## Macaca mulatta L1CAM (Neural cell adhesion molecule L1) [F7FEV5]

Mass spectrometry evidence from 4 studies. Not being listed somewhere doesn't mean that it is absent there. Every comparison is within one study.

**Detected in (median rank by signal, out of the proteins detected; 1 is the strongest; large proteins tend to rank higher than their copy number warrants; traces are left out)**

- hypothalamus [rank 390 of 6100 (1 study)]
- supramarginal gyrus [rank 520 of 6200 (1 study)]
- superior temporal gyrus [rank 550 of 6000 (1 study)]
- frontal pole [rank 620 of 6000 (1 study)]
- hippocampus [rank 610 of 5800 (1 study)]
- dorsolateral prefrontal cortex [rank 460 of 1100 (1 study)]
- ovary [rank 1100 of 4400 (1 study)]
- aortic arch [rank 1200 of 4800 (1 study)]
- cerebrospinal fluid [rank 470 of 750 (1 study)]
- entorhinal cortex [rank 650 of 1300 (1 study)]
- cecum [rank 1900 of 6500 (1 study)]
- stomach [rank 2200 of 6600 (1 study)]
- carotid artery [rank 1800 of 4500 (1 study)]
- ileocecum [rank 2100 of 5300 (1 study)]
- duodenum [rank 3500 of 5900 (1 study)]
- uterus [rank 3300 of 4800 (1 study)]
- adrenal gland [rank 4100 of 7100 (1 study)]
- fallopian tube [rank 4300 of 6400 (1 study)]

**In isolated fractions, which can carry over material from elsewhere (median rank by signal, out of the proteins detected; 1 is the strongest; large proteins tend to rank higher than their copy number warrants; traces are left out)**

- prefrontal cortex, heat-stable fraction [rank 130 of 1200 (1 study)]